Carbon monoxide dehydrogenase (cooS) in Clostridioides difficile

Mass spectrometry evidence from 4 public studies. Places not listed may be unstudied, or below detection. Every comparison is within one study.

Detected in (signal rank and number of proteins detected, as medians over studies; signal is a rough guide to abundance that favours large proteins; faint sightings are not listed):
• cultured cells (Clostridioides difficile with Agathobacter rectalis)  rank 160 of 1700 (1 study)
• cultured cells  rank 630 of 1600 (3 studies, 160 to 770)

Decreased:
• spores of Clostridioides difficile 630 vs vegetative cells of Clostridioides difficile 630 grown in culture | spores vs vegetative cells | 4.8× (n=3)